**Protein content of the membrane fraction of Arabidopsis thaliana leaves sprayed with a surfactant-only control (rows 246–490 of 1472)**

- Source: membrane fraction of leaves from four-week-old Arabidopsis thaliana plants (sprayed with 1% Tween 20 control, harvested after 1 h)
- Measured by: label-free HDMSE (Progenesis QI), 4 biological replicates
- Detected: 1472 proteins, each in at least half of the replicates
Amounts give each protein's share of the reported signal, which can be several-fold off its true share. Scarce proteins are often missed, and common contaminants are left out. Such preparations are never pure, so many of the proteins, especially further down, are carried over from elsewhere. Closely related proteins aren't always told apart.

| gene | protein | amount (ppm) | seen in | annotated in |
| --- | --- | --- | --- | --- |
| rpl20 | Large ribosomal subunit protein bL20c | 920 | 4/4 | plastid and chloroplast |
| VDAC1 | Mitochondrial outer membrane protein porin 1 | 920 | 4/4 | mitochondrion |
| RPS27AA/RPS27AB/RPS27AC/… | Ubiquitin-ribosomal protein eS31z fusion protein | 910 | 4/4 | cytoplasm and nucleus |
| CSP41A | Chloroplast stem-loop binding protein of 41 kDa a, chloroplastic | 910 | 4/4 | plastid and chloroplast |
| RABG3F | Ras-related protein RABG3f | 890 | 4/4 | endosome membrane and vacuole |
| RPS24B | Small ribosomal subunit protein eS24y | 890 | 4/4 |  |
| GLYK | D-glycerate 3-kinase, chloroplastic | 890 | 4/4 | plastid and chloroplast |
| HSP70-1 | Heat shock 70 kDa protein 1 | 880 | 4/4 | cytoplasm and cytosol |
| rps3 | Small ribosomal subunit protein uS3c | 880 | 4/4 | plastid and chloroplast |
| rps7-A | Small ribosomal subunit protein uS7cz/uS7cy | 880 | 4/4 | plastid and chloroplast |
| atpE | ATP synthase epsilon chain, chloroplastic | 880 | 4/4 | plastid and chloroplast |
| At5g28237 | Tryptophan synthase | 870 | 4/4 |  |
| HIR3 | Hypersensitive-induced response protein 3 | 860 | 4/4 | cell membrane |
| HSP90-5 | Heat shock protein 90-5, chloroplastic | 860 | 4/4 | plastid and chloroplast |
| BGLU18/BGLU20 | Beta-D-glucopyranosyl abscisate beta-glucosidase | 860 | 4/4 | endoplasmic reticulum |
| FUM2 | Fumarate hydratase 2 | 860 | 4/4 | cytoplasm and cytosol |
| FLA2 | Fasciclin-like arabinogalactan protein 2 | 850 | 4/4 | cell membrane |
| HSP70-3 | Heat shock 70 kDa protein 3 | 850 | 4/4 | cytoplasm and nucleus |
| AIR12 | Auxin-induced in root cultures protein 12 | 850 | 4/4 | cell membrane |
| At1g49100 | non-specific serine/threonine protein kinase | 850 | 4/4 |  |
| CPK32 | Calcium-dependent protein kinase 32 | 840 | 4/4 | nucleus and membrane |
| rps18 | Small ribosomal subunit protein bS18c | 840 | 4/4 | plastid and chloroplast |
| RER4 | Protein RETICULATA-RELATED 4, chloroplastic | 830 | 4/4 | plastid and chloroplast |
| At2g42690 | Phospholipase A1-IIdelta | 830 | 4/4 | cytoplasm |
| RPS24A | Small ribosomal subunit protein eS24z | 820 | 4/4 |  |
| At4g03230 | G-type lectin S-receptor-like serine/threonine-protein kinase At4g03230 | 820 | 4/4 | cell membrane |
| CYP83B1 | Cytochrome P450 83B1 | 810 | 4/4 | membrane |
| PIP1-5 | Probable aquaporin PIP1-5 | 800 | 4/4 | cell membrane |
| RPL15 | Large ribosomal subunit protein uL15c | 800 | 4/4 | plastid and chloroplast |
| PAM74 | Probable LRR receptor-like serine/threonine-protein kinase PAM74 | 800 | 4/4 | membrane |
| PTAC16 | Protein PLASTID TRANSCRIPTIONALLY ACTIVE 16, chloroplastic | 800 | 4/4 | plastid and chloroplast |
| AHA9 | ATPase 9, plasma membrane-type | 790 | 4/4 | membrane |
| CRD1 | Magnesium-protoporphyrin IX monomethyl ester [oxidative] cyclase, chloroplastic | 790 | 4/4 | plastid and chloroplast |
| PIP1-3 | Aquaporin PIP1-3 | 790 | 4/4 | cell membrane |
| MS2 | 5-methyltetrahydropteroyltriglutamate--homocysteine methyltransferase 2 | 790 | 4/4 | cytoplasm and cytosol |
| ACA4/CRSP/At1g63210/… | Calcium-transporting ATPase 4, plasma membrane-type | 790 | 4/4 | vacuole |
| At1g05700 | Probable LRR receptor-like serine/threonine-protein kinase At1g05700 | 780 | 4/4 | membrane |
| VHA-B3/VHA-B1 | V-type proton ATPase subunit B3 | 780 | 4/4 | vacuole |
| NIT1/NIT3/NIT4 | Nitrilase 1 | 780 | 4/4 |  |
| At3g58610 | Ketol-acid reductoisomerase, chloroplastic | 780 | 4/4 | plastid and chloroplast |
| OST48 | Dolichyl-diphosphooligosaccharide--protein glycosyltransferase 48 kDa subunit | 770 | 4/4 | endoplasmic reticulum |
| ADG2 | Glucose-1-phosphate adenylyltransferase large subunit 1, chloroplastic | 770 | 4/4 | plastid and chloroplast |
| UBA1 | Ubiquitin-activating enzyme E1 1 | 770 | 4/4 |  |
| STIC2 | Nucleoid-associated protein At2g24020, chloroplastic | 750 | 4/4 | plastid and chloroplast |
| LHCB2.2/LHCB2.4/LHCB2.1 | Chlorophyll a-b binding protein 2.2, chloroplastic | 750 | 4/4 | plastid and chloroplast |
| LECRKS2 | Receptor like protein kinase S.2 | 750 | 4/4 |  |
| GLDP2 | Glycine dehydrogenase (decarboxylating) 2, mitochondrial | 750 | 4/4 | mitochondrion |
| At2g21385 | Uncharacterized protein | 750 | 4/4 |  |
| OST1B | Dolichyl-diphosphooligosaccharide--protein glycosyltransferase subunit 1B | 740 | 4/4 | endoplasmic reticulum |
| PLDDELTA | Phospholipase D delta | 740 | 4/4 | cell membrane |
| LFNR2 | Ferredoxin--NADP reductase, leaf isozyme 2, chloroplastic | 730 | 4/4 | plastid and chloroplast |
| TIC20-II | Protein TIC 20-II, chloroplastic | 730 | 4/4 | plastid and chloroplast |
| CYP73A5 | Trans-cinnamate 4-monooxygenase | 730 | 4/4 | membrane |
| At3g11880 | AT3g11880/F26K24_17 | 730 | 4/4 |  |
| At1g05320 | Uncharacterized protein At1g05320 | 730 | 4/4 |  |
| BOU | Mitochondrial carnitine/acylcarnitine carrier-like protein | 720 | 4/4 | mitochondrion |
| ERD14 | Dehydrin ERD14 | 720 | 4/4 |  |
| AT5G59660.1 |  | 710 | 4/4 |  |
| OEP163 | Outer envelope pore protein 16-3, chloroplastic/mitochondrial | 710 | 4/4 | plastid and chloroplast |
| BAG7 | BAG family molecular chaperone regulator 7 | 710 | 4/4 | endoplasmic reticulum |
| HPR | Glycerate dehydrogenase HPR, peroxisomal | 710 | 4/4 | peroxisome |
| ERDJ2A/ERDJ2B | DnaJ protein ERDJ2A | 710 | 4/4 | endoplasmic reticulum |
| At3g59780 | Rhodanese/Cell cycle control phosphatase superfamily protein | 710 | 4/4 |  |
| RPP0B | Large ribosomal subunit protein uL10y | 700 | 4/4 |  |
| At1g57720 | Probable elongation factor 1-gamma 2 | 700 | 4/4 |  |
| PDIL1-2 | Protein disulfide isomerase-like 1-2 | 700 | 4/4 | endoplasmic reticulum |
| FLA1 | Fasciclin-like arabinogalactan protein 1 | 700 | 4/4 | secreted and extracellular space |
| BRR2A | DExH-box ATP-dependent RNA helicase DExH12 | 700 | 4/4 | nucleus |
| GEP | Probable glutamyl endopeptidase, chloroplastic | 690 | 4/4 | plastid and chloroplast |
| NDK1 | Nucleoside diphosphate kinase 1 | 690 | 4/4 | peroxisome and nucleus |
| LACS2 | Long chain acyl-CoA synthetase 2 | 680 | 4/4 | endoplasmic reticulum |
| At5g38660 | Uncharacterized protein At5g38660 | 680 | 4/4 |  |
| MDH1/MDH2 | Malate dehydrogenase 1, cytoplasmic | 680 | 4/4 | cytoplasm |
| TIG | Trigger factor-like protein TIG, Chloroplastic | 680 | 4/4 | plastid and chloroplast |
| At5g02160 | (thale cress) hypothetical protein | 680 | 4/4 |  |
| ndhH | NAD(P)H-quinone oxidoreductase subunit H, chloroplastic | 680 | 4/4 | plastid and chloroplast |
| SSU2 | 3-isopropylmalate dehydratase small subunit 2 | 680 | 4/4 | plastid and chloroplast |
| MET1 | Protein MET1, chloroplastic | 670 | 4/4 | plastid and chloroplast |
| RH3 | DEAD-box ATP-dependent RNA helicase 3, chloroplastic | 670 | 4/4 | plastid and chloroplast |
| RPL35B/RPL35D | Large ribosomal subunit protein uL29y | 670 | 4/4 |  |
| RPS13A/RPS13B | Small ribosomal subunit protein uS15z | 670 | 4/4 |  |
| RUG3 | RCC1 domain-containing protein RUG3, mitochondrial | 660 | 4/4 | mitochondrion |
| NAP1;1 | Nucleosome assembly protein 1;1 | 660 | 4/4 | nucleus and cytoplasm |
| PER34 | Peroxidase 34 | 660 | 4/4 | secreted and vacuole |
| At1g26850 | Probable methyltransferase PMT2 | 660 | 4/4 | Golgi |
| At5g11560 | ER membrane protein complex subunit 1 | 650 | 4/4 |  |
| VSP1 | Vegetative storage protein 1 | 650 | 4/4 |  |
| PHS2 | Alpha-glucan phosphorylase 2, cytosolic | 650 | 4/4 | cytoplasm |
| MIK2 | MDIS1-interacting receptor like kinase 2 | 650 | 4/4 | cell membrane |
| At1g01970 | Pentatricopeptide repeat-containing protein At1g01970 | 640 | 4/4 |  |
| TPC1 | Two pore calcium channel protein 1 | 640 | 4/4 | vacuole |
| RPL35 | Large ribosomal subunit protein bL35c | 640 | 4/4 | plastid and chloroplast |
| NCL | Sodium/calcium exchanger NCL | 640 | 4/4 | cell membrane and vacuole |
| XYLA | Xylose isomerase | 640 | 4/4 |  |
| FTSH1/DUT | ATP-dependent zinc metalloprotease FTSH 1, chloroplastic | 630 | 4/4 | plastid and chloroplast |
| CLPC1 | Chaperone protein ClpC1, chloroplastic | 630 | 4/4 | plastid and chloroplast |
| PRXIIE | Peroxiredoxin-2E, chloroplastic | 630 | 4/4 | plastid and chloroplast |
| TL29 | Thylakoid lumenal 29 kDa protein, chloroplastic | 630 | 4/4 | plastid and chloroplast |
| At3g61800 | UV-stimulated scaffold protein A homolog | 630 | 4/4 | chromosome |
| At1g04040 | At1g04040/F21M11_2 | 630 | 4/4 |  |
| At4g31480/At4g31490 | Coatomer subunit beta-1 | 630 | 4/4 | cytoplasm and Golgi |
| PLDALPHA1 | Phospholipase D alpha 1 | 630 | 4/4 | cytoplasm and cell membrane |
| AHA2 | ATPase 2, plasma membrane-type | 630 | 4/4 | cell membrane |
| VHA-C | V-type proton ATPase subunit C | 630 | 4/4 | vacuole |
| At5g47190 | Large ribosomal subunit protein bL19cy | 630 | 4/4 | plastid and chloroplast |
| RPL11A/RPL11B | Large ribosomal subunit protein uL5z | 620 | 4/4 | nucleus and cytoplasm |
| RPS5A/RPS5B | Small ribosomal subunit protein uS7z | 620 | 4/4 |  |
| DSC2 | Disease resistance-like protein DSC2 | 620 | 4/4 |  |
| PHOT2 | Phototropin-2 | 620 | 4/4 | cell membrane |
| At4g22860 | Uncharacterized protein At4g22860 | 610 | 4/4 |  |
| At1g02110 | (thale cress) hypothetical protein | 610 | 4/4 |  |
| ANN1 | Annexin D1 | 610 | 4/4 | cytoplasm and cytosol |
| RPT6A/RPT6B | 26S proteasome regulatory subunit 8 homolog A | 600 | 4/4 | cytoplasm and nucleus |
| RPL1 | Large ribosomal subunit protein uL1c | 600 | 4/4 | plastid and chloroplast |
| PCAP1 | Plasma membrane-associated cation-binding protein 1 | 600 | 4/4 | cell membrane and cytoplasm |
| SUC2 | Sucrose transport protein SUC2 | 600 | 4/4 | cell membrane |
| At3g13560 | Glucan endo-1,3-beta-glucosidase 4 | 590 | 4/4 | cell membrane |
| RPL27C | Large ribosomal subunit protein eL27x | 590 | 4/4 |  |
| YchF1 | Obg-like ATPase 1 | 590 | 4/4 | cytoplasm and cytosol |
| GSTU19/GSTU24 | Glutathione S-transferase U19 | 590 | 4/4 | cytoplasm and cytosol |
| At3g58140 | Phenylalanine--tRNA ligase, chloroplastic/mitochondrial | 590 | 4/4 | plastid and chloroplast |
| ABCB28 | ABC transporter B family member 28 | 590 | 4/4 | membrane |
| TOC75-3 | Protein TOC75-3, chloroplastic | 590 | 4/4 | plastid and chloroplast |
| CCT4 | T-complex protein 1 subunit delta | 590 | 4/4 | cytoplasm |
| At4g01037 | Protein WHAT'S THIS FACTOR 1 homolog, chloroplastic | 580 | 4/4 | plastid and chloroplast |
| AT5G62690.1 |  | 580 | 4/4 |  |
| CYFBP | Fructose-1,6-bisphosphatase, cytosolic | 570 | 4/4 | cytoplasm and nucleus |
| RPL36C | Large ribosomal subunit protein eL36x | 570 | 4/4 |  |
| VHA-a2 | V-type proton ATPase subunit a2 | 570 | 4/4 | vacuole |
| LHCB4.1 | Chlorophyll a-b binding protein CP29.1, chloroplastic | 570 | 4/4 | plastid and chloroplast |
| PPT1 | Phosphoenolpyruvate/phosphate translocator 1, chloroplastic | 560 | 4/4 | plastid and chloroplast |
| GRF1 | 14-3-3-like protein GF14 chi | 560 | 4/4 | nucleus and cytoplasm |
| SYNO | Asparagine--tRNA ligase, chloroplastic/mitochondrial | 560 | 4/4 | plastid and chloroplast |
| PED1 | 3-ketoacyl-CoA thiolase 2, peroxisomal | 560 | 4/4 | peroxisome and glyoxysome |
| CPN60B1/CPN60B2 | Chaperonin 60 subunit beta 1, chloroplastic | 560 | 4/4 | plastid and chloroplast |
| HTH | Protein HOTHEAD | 560 | 4/4 |  |
| ABCC4 | ABC transporter C family member 4 | 550 | 4/4 | cell membrane and vacuole |
| ELD1 | Glycosyltransferase-like KOBITO 1 | 550 | 4/4 | secreted and cell wall |
| CRK33 | Putative cysteine-rich receptor-like protein kinase 33 | 550 | 4/4 | membrane |
| At2g34250 | AT2G34250 protein | 550 | 4/4 |  |
| NUCL1 | Nucleolin 1 | 550 | 4/4 | nucleus and nucleolus |
| GRF3 | 14-3-3-like protein GF14 psi | 540 | 4/4 | cytoplasm and nucleus |
| PSAG | Photosystem I reaction center subunit V, chloroplastic | 540 | 4/4 | plastid and chloroplast |
| HSP90-2/HSP90-3 | Heat shock protein 90-2 | 540 | 4/4 | cytoplasm |
| TIP2-1 | Aquaporin TIP2-1 | 540 | 4/4 | vacuole |
| CYP20-3 | Peptidyl-prolyl cis-trans isomerase CYP20-3, chloroplastic | 540 | 4/4 | plastid and chloroplast |
| CHUP1 | Protein CHUP1, chloroplastic | 540 | 4/4 | plastid and chloroplast |
| PLC2/PLC7 | Phosphoinositide phospholipase C 2 | 540 | 4/4 | cell membrane |
| PRP39-1 | Pre-mRNA-processing factor 39-1 | 540 | 4/4 | nucleus |
| RPS14B/RPS14A/RPS14C | Small ribosomal subunit protein uS11y | 530 | 4/4 | cytoplasm |
| At4g18440 | Adenylosuccinate lyase | 530 | 4/4 |  |
| KEA2 | K(+) efflux antiporter 2, chloroplastic | 530 | 4/4 | plastid and chloroplast |
| CYTB5-D | Cytochrome B5 isoform D | 530 | 4/4 | endoplasmic reticulum |
| ISS1 | Aromatic aminotransferase ISS1 | 530 | 4/4 | cytoplasm |
| PDIL1-1 | Protein disulfide isomerase-like 1-1 | 520 | 4/4 | endoplasmic reticulum and vacuole |
| AT1G66410.1 |  | 520 | 4/4 |  |
| NDPK2 | Nucleoside diphosphate kinase II, chloroplastic | 520 | 4/4 | plastid and chloroplast |
| HP30-2 | Chloroplastic import inner membrane translocase subunit HP30-2 | 520 | 4/4 | mitochondrion and plastid |
| RHD3 | Protein ROOT HAIR DEFECTIVE 3 | 520 | 4/4 | endoplasmic reticulum and Golgi |
| ARGAH2/ARGAH1 | Arginase 2, chloroplastic/mitochondrial | 520 | 4/4 | mitochondrion and plastid |
| At1g56140 | Probable LRR receptor-like serine/threonine-protein kinase At1g56140 | 520 | 4/4 | membrane |
| RPL5 | Large ribosomal subunit protein uL5c | 520 | 4/4 | plastid and chloroplast |
| RPS6A | Small ribosomal subunit protein eS6z | 520 | 4/4 |  |
| FDH1 | Formate dehydrogenase, chloroplastic/mitochondrial | 510 | 4/4 | mitochondrion and plastid |
| GLU2 | Ferredoxin-dependent glutamate synthase 2, chloroplastic | 510 | 4/4 | plastid and chloroplast |
| At2g24420 | AT2G24420 protein | 510 | 4/4 |  |
| HSP90-6 | Heat shock protein 90-6, mitochondrial | 510 | 4/4 | mitochondrion |
| AT3G48770.1 |  | 510 | 4/4 |  |
| AT5G36700.1 |  | 510 | 3/4 |  |
| RPS4A/RPS4B/RPS4D | Small ribosomal subunit protein eS4z | 510 | 4/4 | cytoplasm |
| PGK3 | Phosphoglycerate kinase 3, cytosolic | 510 | 4/4 | cytoplasm |
| TUBA6 | Tubulin alpha-6 chain | 510 | 4/4 | cytoplasm and cytoskeleton |
| TIF4A-3/EIF4A3 | Eukaryotic initiation factor 4A-3 | 500 | 4/4 | cytoplasm |
| ACT12/ACT4 | Actin-12 | 500 | 4/4 | cytoplasm and cytoskeleton |
| RLP1 | Receptor-like protein 1 | 500 | 4/4 | cell membrane |
| RPL18AB | Large ribosomal subunit protein eL20y | 500 | 4/4 |  |
| ACP4 | Acyl carrier protein 4, chloroplastic | 500 | 4/4 | plastid and chloroplast |
| PDS5A | Sister chromatid cohesion protein PDS5 homolog A | 500 | 4/4 | nucleus |
| SYP121 | Syntaxin-121 | 490 | 4/4 | cell membrane and Golgi |
| CYP71B26 | Cytochrome P450 71B26 | 490 | 4/4 | membrane |
| VSR4/VSR3 | Vacuolar-sorting receptor 4 | 490 | 4/4 | membrane and Golgi |
| HSP70-7 | Heat shock 70 kDa protein 7, chloroplastic | 480 | 4/4 | plastid and chloroplast |
| MIK1 | MDIS1-interacting receptor like kinase 1 | 480 | 4/4 | cell membrane |
| FBA8/FBA6/FBA4 | Fructose-bisphosphate aldolase 8, cytosolic | 480 | 4/4 | cytoplasm and cytosol |
| RPL7B/At5g48130 | Large ribosomal subunit protein uL30y | 480 | 4/4 |  |
| RPL9B/RPL9D | Large ribosomal subunit protein uL6z/uL6y | 480 | 4/4 |  |
| ADH2 | Alcohol dehydrogenase class-3 | 480 | 4/4 | cytoplasm |
| RPL17A/RPL17B | Large ribosomal subunit protein uL22z | 480 | 4/4 |  |
| At1g56190 | Phosphoglycerate kinase 2, chloroplastic | 470 | 4/4 | plastid and chloroplast |
| PIP1-1 | Aquaporin PIP1-1 | 470 | 4/4 | cell membrane |
| PAB1 | Polyadenylate-binding protein 1 | 470 | 4/4 | cytoplasm and nucleus |
| At2g20050/At2g20040 | Protein phosphatase 2C and cyclic nucleotide-binding/kinase domain-containing protein | 470 | 4/4 |  |
| MIRO1 | Mitochondrial Rho GTPase 1 | 470 | 4/4 | mitochondrion |
| TRX3 | Thioredoxin H3 | 470 | 4/4 | cytoplasm |
| At1g23190 | Probable phosphoglucomutase, cytoplasmic 1 | 470 | 4/4 | cytoplasm |
| JAL23 | Jacalin-related lectin 23 | 460 | 4/4 |  |
| FTSH11 | ATP-dependent zinc metalloprotease FTSH 11, chloroplastic/mitochondrial | 460 | 4/4 | mitochondrion and plastid |
| CDKA-1 | Cyclin-dependent kinase A-1 | 460 | 4/4 | cytoplasm and nucleus |
| RPS9B/RPS9C | Small ribosomal subunit protein uS4z | 460 | 4/4 |  |
| VHA-E1 | V-type proton ATPase subunit E1 | 460 | 4/4 | vacuole |
| PMDH2 | Malate dehydrogenase 2, peroxisomal | 460 | 4/4 | peroxisome |
| RPN3A/RPN3B | 26S proteasome non-ATPase regulatory subunit 3 homolog A | 460 | 4/4 |  |
| At3g55410 | 2-oxoglutarate dehydrogenase, E1 subunit-like protein | 450 | 4/4 |  |
| RAN1/RAN2/RAN3 | GTP-binding nuclear protein Ran-1 | 450 | 4/4 | nucleus |
| IIL1 | 3-isopropylmalate dehydratase large subunit, chloroplastic | 450 | 4/4 | plastid and chloroplast |
| At5g16150 | Plastidic glucose transporter 4 | 450 | 4/4 | plastid and chloroplast |
| CYC1-1 | Cytochrome c1 1, heme protein, mitochondrial | 450 | 4/4 | mitochondrion |
| VDAC2 | Mitochondrial outer membrane protein porin 2 | 450 | 4/4 | mitochondrion |
| FBA1 | Fructose-bisphosphate aldolase 1, chloroplastic | 450 | 4/4 | plastid and chloroplast |
| CAC3 | Acetyl-coenzyme A carboxylase carboxyl transferase subunit alpha, chloroplastic | 450 | 4/4 | plastid and chloroplast |
| HSP70-5 | Heat shock 70 kDa protein 5 | 450 | 4/4 | cytoplasm |
| HSP70-15/HSP70-14 | Heat shock 70 kDa protein 15 | 450 | 4/4 | cytoplasm and nucleus |
| CSY4 | Citrate synthase 4, mitochondrial | 450 | 4/4 | mitochondrion |
| At3g18270 | Dipeptide epimerase | 440 | 4/4 |  |
| RPE | Ribulose-5-phosphate-3-epimerase, chloroplastic | 440 | 4/4 | plastid and chloroplast |
| At3g27560 | Protein kinase domain-containing protein | 440 | 4/4 |  |
| SEC5A | Exocyst complex component SEC5A | 440 | 4/4 | cytoplasm and cytosol |
| MRS2-11 | Magnesium transporter MRS2-11, chloroplastic | 440 | 4/4 | plastid and chloroplast |
| GCS2 | Alpha-glucosidase 2 | 440 | 4/4 |  |
| RPS3A/RPS3C/RPS3B | Small ribosomal subunit protein uS3z | 430 | 4/4 |  |
| UCR1-1/UCR1-2 | Cytochrome b-c1 complex subunit Rieske-1, mitochondrial | 430 | 4/4 | mitochondrion |
| At1g70730 | Probable phosphoglucomutase, cytoplasmic 2 | 430 | 4/4 | cytoplasm |
| RLP51 | Receptor-like protein 51 | 430 | 4/4 | cell membrane |
| At1g30230/At2g18110 | Elongation factor 1-delta 1 | 430 | 4/4 |  |
| REC2 | Protein REDUCED CHLOROPLAST COVERAGE 2 | 430 | 4/4 | nucleus and cytoplasm |
| PNSB1 | Photosynthetic NDH subunit of subcomplex B 1, chloroplastic | 430 | 4/4 | plastid and chloroplast |
| AT5G19820.1 |  | 430 | 4/4 |  |
| At3g23300/At4g14360/At5g14430 | Probable methyltransferase PMT1 | 430 | 4/4 | Golgi |
| ERF1-2/ERF1-3/ERF1-1 | Eukaryotic peptide chain release factor subunit 1-2 | 420 | 4/4 | cytoplasm |
| SCAMP3 | Secretory carrier-associated membrane protein 3 | 420 | 4/4 | cell membrane and cytoplasmic vesicle |
| AT5G37360.1 |  | 420 | 4/4 |  |
| PREP1 | Presequence protease 1, chloroplastic/mitochondrial | 420 | 4/4 | plastid and chloroplast |
| TGG6 | Putative myrosinase 6 | 420 | 4/4 |  |
| MDAR4 | Monodehydroascorbate reductase 4, peroxisomal | 420 | 4/4 | peroxisome |
| CHLM | Magnesium protoporphyrin IX methyltransferase, chloroplastic | 420 | 4/4 | plastid and chloroplast |
| At3g47520 | Malate dehydrogenase, chloroplastic | 410 | 4/4 | plastid and chloroplast |
| At1g03680 | Thioredoxin M1, chloroplastic | 410 | 4/4 | plastid and chloroplast |
| ABC1K8 | Protein ACTIVITY OF BC1 COMPLEX KINASE 8, chloroplastic | 410 | 4/4 | plastid and chloroplast |
| At2g03510 | Expressed protein | 410 | 4/4 |  |
| At1g51820/At1g51810/At2g28960 | Probable LRR receptor-like serine/threonine-protein kinase At1g51820 | 410 | 4/4 | membrane |
| At1g52360/At3g15980 | Coatomer subunit beta'-2 | 410 | 4/4 | cytoplasm and Golgi |
| At4g34450 | Coatomer subunit gamma | 410 | 4/4 | cytoplasm and Golgi |
| At5g38990/At5g39000 | Probable receptor-like protein kinase At5g38990 | 410 | 4/4 | membrane |
| ACR11 | ACT domain-containing protein ACR11 | 410 | 4/4 | plastid and chloroplast |
| HSP70-6 | Heat shock 70 kDa protein 6, chloroplastic | 410 | 4/4 | plastid and chloroplast |